## TAGLN2, Transgelin-2, Bos taurus [Q5E9F5]

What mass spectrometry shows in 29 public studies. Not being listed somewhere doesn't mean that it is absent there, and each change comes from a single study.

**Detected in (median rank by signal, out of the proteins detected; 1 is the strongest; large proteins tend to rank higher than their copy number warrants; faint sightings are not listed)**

* granulosa cells; no. 28 of 4100 (1 study)
* endometrial epithelial cells; no. 19 of 1700 (1 study)
* soft palate epithelial cells (Bos taurus with Foot-and-mouth disease virus); no. 50 of 2400 (1 study)
* MDBK cells (Bos taurus with Caprine alphaherpesvirus 1); no. 94 of 3100 (1 study)
* MDBK cells; no. 96 of 3100 (1 study)
* kidney; no. 130 of 5200 (1 study)
* corpus luteum; no. 140 of 1700 (1 study)
* submandibular gland; no. 230 of 3100 (1 study)
* anterior pituitary; no. 310 of 3800 (1 study)
* rumen epithelium; no. 280 of 3000 (1 study)
* myoblasts; no. 400 of 4800 (1 study)
* arcuate nucleus; no. 440 of 4300 (1 study)
* rumen wall; no. 160 of 560 (1 study)
* milk somatic cells; no. 260 of 1500 (1 study)
* testis; no. 560 of 4400 (1 study)
* blood serum; no. 170 of 400 (1 study)
* vitreous humor; no. 300 of 1200 (1 study)
* blastocyst; no. 430 of 2200 (2 studies, 58 to 810)
* foodcrust; no. 160 of 230 (1 study)
* liver; no. 380 of 720 (1 study)
* peripheral blood lymphocytes; no. 760 of 1900 (1 study)
* skeletal muscle; no. 590 of 940 (1 study)
* cerebral cortex; no. 710 of 1200 (1 study)
* embryo; no. 1100 of 1700 (1 study)

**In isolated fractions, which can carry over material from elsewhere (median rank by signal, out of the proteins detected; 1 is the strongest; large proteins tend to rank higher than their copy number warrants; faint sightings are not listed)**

* bone, guanidine HCl extract; no. 130 of 620 (1 study)
* uterine fluid, extracellular vesicles; no. 270 of 2100 (1 study)
* oviduct, decellularized extracellular matrix; no. 340 of 2500 (1 study)
* vitreous humor, extracellular vesicles; no. 240 of 970 (1 study)
* fetal bovine serum, small extracellular vesicles; no. 220 of 800 (1 study)
* ovarian medulla, decellularized extracellular matrix; no. 390 of 2200 (1 study)
* endometrium, decellularized extracellular matrix; no. 390 of 1900 (1 study)
* heart, mitochondria; no. 870 of 3500 (1 study)

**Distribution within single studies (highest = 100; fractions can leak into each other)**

* oviduct decellularized extracellular matrix 100, ovarian medulla decellularized extracellular matrix 95, endometrium decellularized extracellular matrix 81, ovarian cortex decellularized extracellular matrix 40

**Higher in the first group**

* blastocyst vs 8-12 cell stage, in pools of 4 in vivo-developed embryos from Holstein donor cows: 18x (n=4)

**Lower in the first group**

* pokeweed mitogen (48 h) vs unstimulated, in BNP immune deviant cows, in peripheral blood lymphocytes of cows whose calves had bovine neonatal pancytopenia (immune deviant phenotype): 2.7x (n=2)

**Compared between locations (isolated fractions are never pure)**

* outer cortex region 1 vs outer cortex region 2, in insoluble fraction of lens cortex fiber cells from bovine lenses: 4x higher (n=4)
* outer cortex region 1 vs outer cortex region 2, in soluble fraction of lens cortex fiber cells from bovine lenses: 2.6x higher (n=4)
* ovarian cortex vs ovarian medulla, in Bos taurus decellularized extracellular matrix: 2.2x lower (n=10)